Protein composition of human thyroid tissue adjacent to papillary thyroid carcinoma (rows 1–323 of 1940)

Papillary thyroid carcinoma is the most common thyroid cancer. This sample is the apparently non-tumour thyroid tissue taken next to the tumour during thyroidectomy or lobectomy, frozen at surgery, and pooled across several patients before labelling with isobaric tags. The study's wider aim was to compare this tissue with the tumour itself, with a focus on fatty acid uptake and oxidation.

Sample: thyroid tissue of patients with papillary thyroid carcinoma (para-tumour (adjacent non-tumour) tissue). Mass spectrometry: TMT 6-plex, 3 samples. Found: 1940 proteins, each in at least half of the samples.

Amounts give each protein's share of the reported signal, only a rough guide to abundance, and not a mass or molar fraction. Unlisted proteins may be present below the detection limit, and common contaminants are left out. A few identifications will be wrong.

symbol,name,amount (%)
TG,Thyroglobulin,44
HBB,Hemoglobin subunit beta,3.9
HBA1,Hemoglobin subunit alpha,1.4
ALB,Albumin,1.3
ACTB,"Actin, cytoplasmic 1",1.1
ACTA2,"Actin, aortic smooth muscle",0.96
ACTG2,"Actin, gamma-enteric smooth muscle",0.95
VIM,Vimentin,0.56
HSPG2,Basement membrane-specific heparan sulfate proteoglycan core protein,0.51
PLEC,Plectin,0.44
TPM1,Tropomyosin alpha-1 chain,0.41
COL6A3,Collagen alpha-3(VI) chain,0.4
TPM3,Tropomyosin alpha-3 chain,0.39
ANXA5,Annexin A5,0.39
TPM2,Tropomyosin beta chain,0.38
TPM4,Tropomyosin alpha-4 chain,0.38
COL1A1,Collagen alpha-1(I) chain,0.36
YWHAE,14-3-3 protein epsilon,0.35
TF,Serotransferrin,0.34
FLNA,Filamin-A,0.34
PKM,Pyruvate kinase PKM,0.32
YWHAZ,14-3-3 protein zeta/delta,0.31
YWHAB,14-3-3 protein beta/alpha,0.3
YWHAQ,14-3-3 protein theta,0.3
H3-3A,Histone H3.3,0.29
YWHAG,14-3-3 protein gamma,0.29
YWHAH,14-3-3 protein eta,0.29
SFN,14-3-3 protein sigma,0.28
MYH9,Myosin-9,0.27
LAMA5,Laminin subunit alpha-5,0.26
H4C1,Histone H4,0.26
VCL,Vinculin,0.25
H2AC20,Histone H2A type 2-C,0.24
H2AX,Histone H2AX,0.24
LMNA,Prelamin-A/C,0.24
APOA1,Apolipoprotein A-I,0.24
H2AC21,Histone H2A type 2-B,0.23
IGHG3,Immunoglobulin heavy constant gamma 3,0.23
HSPA5,Endoplasmic reticulum chaperone BiP,0.23
CA1,Carbonic anhydrase 1,0.21
HSP90B1,Endoplasmin,0.21
AHNAK,Neuroblast differentiation-associated protein AHNAK,0.21
PPIA,Peptidyl-prolyl cis-trans isomerase A,0.2
PEBP1,Phosphatidylethanolamine-binding protein 1,0.2
KRT18,"Keratin, type I cytoskeletal 18",0.2
IGHG2,Immunoglobulin heavy constant gamma 2,0.2
HNRNPA2B1,Heterogeneous nuclear ribonucleoproteins A2/B1,0.2
PRDX1,Peroxiredoxin-1,0.2
H1-2,Histone H1.2,0.19
ANXA2,Annexin A2,0.19
MYH11,Myosin-11,0.19
H2AZ1,Histone H2A.Z,0.19
C3,Complement C3,0.19
A2M,Alpha-2-macroglobulin,0.18
H1-4,Histone H1.4,0.17
C4B,Complement C4-B,0.17
IGHG1,Immunoglobulin heavy constant gamma 1,0.16
C4A,Complement C4-A,0.16
SPTAN1,"Spectrin alpha chain, non-erythrocytic 1",0.16
FBN1,Fibrillin-1,0.16
KRT8,"Keratin, type II cytoskeletal 8",0.16
HSP90AB1,Heat shock protein HSP 90-beta,0.15
SPTBN1,"Spectrin beta chain, non-erythrocytic 1",0.15
IGHM,Immunoglobulin heavy constant mu,0.15
TUBB,Tubulin beta chain,0.15
COL14A1,Collagen alpha-1(XIV) chain,0.15
PRDX4,Peroxiredoxin-4,0.14
FN1,Fibronectin,0.14
LMNB2,Lamin-B2,0.14
TUBB2B,Tubulin beta-2B chain,0.14
TUBB2A,Tubulin beta-2A chain,0.14
ENO1,Alpha-enolase,0.14
DES,Desmin,0.14
TUBA1C,Tubulin alpha-1C chain,0.13
LAMB2,Laminin subunit beta-2,0.13
TUBB4B,Tubulin beta-4B chain,0.13
IGHG4,Immunoglobulin heavy constant gamma 4,0.13
TAGLN,Transgelin,0.13
COL6A1,Collagen alpha-1(VI) chain,0.13
PRDX2,Peroxiredoxin-2,0.13
GAPDH,Glyceraldehyde-3-phosphate dehydrogenase,0.13
ALDOA,Fructose-bisphosphate aldolase A,0.13
TLN1,Talin-1,0.12
UBA1,Ubiquitin-like modifier-activating enzyme 1,0.12
TPO,Thyroid peroxidase,0.12
SELENBP1,Methanethiol oxidase,0.12
HSPA1A,Heat shock 70 kDa protein 1A,0.12
ACTN4,Alpha-actinin-4,0.12
NID2,Nidogen-2,0.12
HSPA8,Heat shock cognate 71 kDa protein,0.12
HSP90AA1,Heat shock protein HSP 90-alpha,0.11
FLNB,Filamin-B,0.11
MSN,Moesin,0.11
PDIA6,Protein disulfide-isomerase A6,0.11
EZR,Ezrin,0.11
ANXA6,Annexin A6,0.11
TUBA4A,Tubulin alpha-4A chain,0.1
AGRN,Agrin,0.1
FGA,Fibrinogen alpha chain,0.1
KRT7,"Keratin, type II cytoskeletal 7",0.1
PRDX6,Peroxiredoxin-6,0.1
GSN,Gelsolin,0.096
COL1A2,Collagen alpha-2(I) chain,0.094
RRBP1,Ribosome-binding protein 1,0.093
H1-5,Histone H1.5,0.092
COL6A2,Collagen alpha-2(VI) chain,0.091
LDHA,L-lactate dehydrogenase A chain,0.09
CALM3,Calmodulin-3,0.09
BGN,Biglycan,0.09
DCN,Decorin,0.089
HNRNPK,Heterogeneous nuclear ribonucleoprotein K,0.087
ATP5F1A,"ATP synthase F(1) complex subunit alpha, mitochondrial",0.085
HLA-DRB1,"HLA class II histocompatibility antigen, DRB1 beta chain",0.084
RBMX,"RNA-binding motif protein, X chromosome",0.083
PDIA3,Protein disulfide-isomerase A3,0.083
TFF3,Trefoil factor 3,0.083
ANXA4,Annexin A4,0.082
MYL6,Myosin light polypeptide 6,0.082
ATP1A1,Sodium/potassium-transporting ATPase subunit alpha-1,0.081
ACTN1,Alpha-actinin-1,0.08
MYH10,Myosin-10,0.079
CANX,Calnexin,0.077
SERPINA1,Alpha-1-antitrypsin,0.077
IGLC3,Immunoglobulin lambda constant 3,0.077
IGHA1,Immunoglobulin heavy constant alpha 1,0.077
TNXB,Tenascin-X,0.076
VCP,Transitional endoplasmic reticulum ATPase,0.075
EEF1A1,Elongation factor 1-alpha 1,0.075
CLU,Clusterin,0.074
PEPD,Xaa-Pro dipeptidase,0.074
EHD2,EH domain-containing protein 2,0.074
KRT19,"Keratin, type I cytoskeletal 19",0.073
LAMC1,Laminin subunit gamma-1,0.073
MDH1,"Malate dehydrogenase, cytoplasmic",0.072
FLNC,Filamin-C,0.072
LDHB,L-lactate dehydrogenase B chain,0.072
RTN4,Reticulon-4,0.071
FGB,Fibrinogen beta chain,0.071
HSPB1,Heat shock protein beta-1,0.071
CLTC,Clathrin heavy chain 1,0.071
P4HB,Protein disulfide-isomerase,0.07
IGHA2,Immunoglobulin heavy constant alpha 2,0.07
ANXA3,Annexin A3,0.069
MPV17,Mitochondrial inner membrane protein Mpv17,0.069
TUBB3,Tubulin beta-3 chain,0.069
BCAM,Basal cell adhesion molecule,0.069
ENO2,Gamma-enolase,0.069
HSPD1,"60 kDa heat shock protein, mitochondrial",0.069
MYL12B,Myosin regulatory light chain 12B,0.067
LGALS3BP,Galectin-3-binding protein,0.067
LCP1,Plastin-2,0.066
GANAB,Neutral alpha-glucosidase AB,0.066
DPT,Dermatopontin,0.066
ATP5F1B,"ATP synthase F(1) complex subunit beta, mitochondrial",0.066
LUM,Lumican,0.066
PARK7,Parkinson disease protein 7,0.065
RPS7,Small ribosomal subunit protein eS7,0.065
PPL,Periplakin,0.064
PGK1,Phosphoglycerate kinase 1,0.064
GPX3,Glutathione peroxidase 3,0.063
CKM,Creatine kinase M-type,0.063
CA2,Carbonic anhydrase 2,0.062
ARHGDIB,Rho GDP-dissociation inhibitor 2,0.061
CAPN1,Calpain-1 catalytic subunit,0.061
HK1,Hexokinase-1,0.061
S100A6,Protein S100-A6,0.06
CTNND1,Catenin delta-1,0.06
SLC25A5,ADP/ATP translocase 2,0.06
TPI1,Triosephosphate isomerase,0.06
GSTP1,Glutathione S-transferase P,0.06
EEF2,Elongation factor 2,0.06
RPN1,Dolichyl-diphosphooligosaccharide--protein glycosyltransferase subunit 1,0.059
HNRNPA1L2,Heterogeneous nuclear ribonucleoprotein A1-like 2,0.058
HNRNPH1,Heterogeneous nuclear ribonucleoprotein H,0.058
TUFM,"Elongation factor Tu, mitochondrial",0.057
CPQ,Carboxypeptidase Q,0.057
MYL9,Myosin regulatory light polypeptide 9,0.057
FKBP1A,Peptidyl-prolyl cis-trans isomerase FKBP1A,0.057
PPIB,Peptidyl-prolyl cis-trans isomerase B,0.056
SRSF3,Serine/arginine-rich splicing factor 3,0.055
TAGLN2,Transgelin-2,0.055
MYH14,Myosin-14,0.054
RPL8,Large ribosomal subunit protein uL2,0.053
RPL13,Large ribosomal subunit protein eL13,0.053
NPEPPS,Puromycin-sensitive aminopeptidase,0.053
SLC25A6,ADP/ATP translocase 3,0.053
HNRNPU,Heterogeneous nuclear ribonucleoprotein U,0.053
PFKP,"ATP-dependent 6-phosphofructokinase, platelet type",0.052
ADH5,Alcohol dehydrogenase class-3,0.052
PDIA4,Protein disulfide-isomerase A4,0.052
DYNC1H1,Cytoplasmic dynein 1 heavy chain 1,0.052
HP,Haptoglobin,0.052
TKT,Transketolase,0.052
H1-0,Histone H1.0,0.051
PFKL,"ATP-dependent 6-phosphofructokinase, liver type",0.051
CTSD,Cathepsin D,0.051
EPPK1,Epiplakin,0.051
AOC3,Amine oxidase [copper-containing] 3,0.05
ALDH9A1,4-trimethylaminobutyraldehyde dehydrogenase,0.05
ANXA1,Annexin A1,0.049
AK1,Adenylate kinase isoenzyme 1,0.049
TLN2,Talin-2,0.049
NUMA1,Nuclear mitotic apparatus protein 1,0.049
ACADVL,"Very long-chain specific acyl-CoA dehydrogenase, mitochondrial",0.049
IQGAP1,Ras GTPase-activating-like protein IQGAP1,0.049
PRKDC,DNA-dependent protein kinase catalytic subunit,0.049
SERPINC1,Antithrombin-III,0.048
ISLR,Immunoglobulin superfamily containing leucine-rich repeat protein,0.047
MDH2,"Malate dehydrogenase, mitochondrial",0.046
LMNB1,Lamin-B1,0.046
NID1,Nidogen-1,0.046
NCL,Nucleolin,0.046
LTBP2,Latent-transforming growth factor beta-binding protein 2,0.046
RDX,Radixin,0.045
HNRNPH3,Heterogeneous nuclear ribonucleoprotein H3,0.045
SORD,Sorbitol dehydrogenase,0.045
RPS27A,Ubiquitin-ribosomal protein eS31 fusion protein,0.045
ARHGDIA,Rho GDP-dissociation inhibitor 1,0.045
UBC,Polyubiquitin-C,0.045
PGD,"6-phosphogluconate dehydrogenase, decarboxylating",0.044
ALDH1A1,Aldehyde dehydrogenase 1A1,0.044
DPYSL3,Dihydropyrimidinase-related protein 3,0.044
APOA2,Apolipoprotein A-II,0.044
TGFBI,Transforming growth factor-beta-induced protein ig-h3,0.044
DSP,Desmoplakin,0.044
CTNNA1,Catenin alpha-1,0.043
CDH1,Cadherin-1,0.043
FGG,Fibrinogen gamma chain,0.043
CA3,Carbonic anhydrase 3,0.043
PZP,Pregnancy zone protein,0.043
APMAP,Adipocyte plasma membrane-associated protein,0.042
ENO3,Beta-enolase,0.042
CAT,Catalase,0.042
FBN2,Fibrillin-2,0.042
OGN,Mimecan,0.041
RPS10,Small ribosomal subunit protein eS10,0.041
HP1BP3,Heterochromatin protein 1-binding protein 3,0.041
HNRNPM,Heterogeneous nuclear ribonucleoprotein M,0.04
SLC25A4,ADP/ATP translocase 1,0.04
SLC4A1,Band 3 anion transport protein,0.04
SPTB,"Spectrin beta chain, erythrocytic",0.04
TRIM28,Transcription intermediary factor 1-beta,0.04
NME2,Nucleoside diphosphate kinase B,0.04
HPX,Hemopexin,0.039
APOE,Apolipoprotein E,0.039
RPS13,Small ribosomal subunit protein uS15,0.039
ABHD14B,Putative protein-lysine deacylase ABHD14B,0.039
FHL1,Four and a half LIM domains protein 1,0.039
SUMF2,Inactive C-alpha-formylglycine-generating enzyme 2,0.038
EPHX1,Epoxide hydrolase 1,0.038
GNB2,Guanine nucleotide-binding protein G(I)/G(S)/G(T) subunit beta-2,0.038
RPN2,Dolichyl-diphosphooligosaccharide--protein glycosyltransferase subunit 2,0.038
APOH,Beta-2-glycoprotein 1,0.038
CALR,Calreticulin,0.038
NPM1,Nucleophosmin,0.038
FREM2,FRAS1-related extracellular matrix protein 2,0.037
SRSF1,Serine/arginine-rich splicing factor 1,0.037
PSMA7,Proteasome subunit alpha type-7,0.037
PFKM,"ATP-dependent 6-phosphofructokinase, muscle type",0.037
WDR1,WD repeat-containing protein 1,0.037
ANK1,Ankyrin-1,0.036
DPYSL2,Dihydropyrimidinase-related protein 2,0.036
DHX9,ATP-dependent RNA helicase A,0.036
CKB,Creatine kinase B-type,0.035
MYO1C,Unconventional myosin-Ic,0.035
CFL1,Cofilin-1,0.035
RACK1,Small ribosomal subunit protein RACK1,0.034
RAP1B,Ras-related protein Rap-1b,0.034
GNB4,Guanine nucleotide-binding protein subunit beta-4,0.034
PHB2,Prohibitin-2,0.034
TNC,Tenascin,0.034
ILF3,Interleukin enhancer-binding factor 3,0.034
COL18A1,Collagen alpha-1(XVIII) chain,0.034
MYOF,Myoferlin,0.034
EEF1G,Elongation factor 1-gamma,0.034
SPTA1,"Spectrin alpha chain, erythrocytic 1",0.034
HSPA9,"Stress-70 protein, mitochondrial",0.034
DNM2,Dynamin-2,0.033
FBP1,"Fructose-1,6-bisphosphatase 1",0.033
ATP1A2,Sodium/potassium-transporting ATPase subunit alpha-2,0.033
ASAH1,Acid ceramidase,0.033
ACO2,"Aconitate hydratase, mitochondrial",0.033
SERPINH1,Serpin H1,0.033
CNDP2,Cytosolic non-specific dipeptidase,0.033
TRAP1,"Heat shock protein 75 kDa, mitochondrial",0.033
PLIN3,Perilipin-3,0.033
EIF3A,Eukaryotic translation initiation factor 3 subunit A,0.032
PRKCSH,Glucosidase 2 subunit beta,0.032
AHCY,Adenosylhomocysteinase,0.032
HDGF,Hepatoma-derived growth factor,0.032
HNRNPH2,Heterogeneous nuclear ribonucleoprotein H2,0.032
MATR3,Matrin-3,0.032
CTBP1,C-terminal-binding protein 1,0.032
GNAI2,Guanine nucleotide-binding protein G(i) subunit alpha-2,0.032
TUBB6,Tubulin beta-6 chain,0.032
RTN4RL2,Reticulon-4 receptor-like 2,0.032
APOB,Apolipoprotein B-100,0.031
PRDX3,"Thioredoxin-dependent peroxide reductase, mitochondrial",0.031
FBLN1,Fibulin-1,0.031
CCT3,T-complex protein 1 subunit gamma,0.031
PSMB1,Proteasome subunit beta type-1,0.031
ITIH2,Inter-alpha-trypsin inhibitor heavy chain H2,0.031
EMD,Emerin,0.031
ATP1A3,Sodium/potassium-transporting ATPase subunit alpha-3,0.031
FABP4,"Fatty acid-binding protein, adipocyte",0.031
GJA10,Gap junction alpha-10 protein,0.03
PRMT5,Protein arginine N-methyltransferase 5,0.03
WARS1,"Tryptophan--tRNA ligase, cytoplasmic",0.03
RPS20,Small ribosomal subunit protein uS10,0.03
POR,NADPH--cytochrome P450 reductase,0.03
HADHA,"Trifunctional enzyme subunit alpha, mitochondrial",0.03
AKR1A1,Aldo-keto reductase family 1 member A1,0.03
COTL1,Coactosin-like protein,0.03
APOA4,Apolipoprotein A-IV,0.03
CD9,CD9 antigen,0.03
ATP2A2,Sarcoplasmic/endoplasmic reticulum calcium ATPase 2,0.03
APRT,Adenine phosphoribosyltransferase,0.029
DDX39B,Spliceosome RNA helicase DDX39B,0.029
SARS1,"Serine--tRNA ligase, cytoplasmic",0.029
HDLBP,Vigilin,0.029
CCT4,T-complex protein 1 subunit delta,0.029
OGDH,2-oxoglutarate dehydrogenase complex component E1,0.029
CYB5R3,NADH-cytochrome b5 reductase 3,0.029

Thyroglobulin, the precursor of thyroid hormone stored in the follicular colloid, far outranks every other protein, which is typical of thyroid tissue. Haemoglobin, albumin, transferrin, apolipoprotein A-I and immunoglobulins come from blood retained in this well-vascularised gland. Smooth muscle actins, tropomyosins, collagens, perlecan and laminin reflect vessel walls, stroma and basement membranes.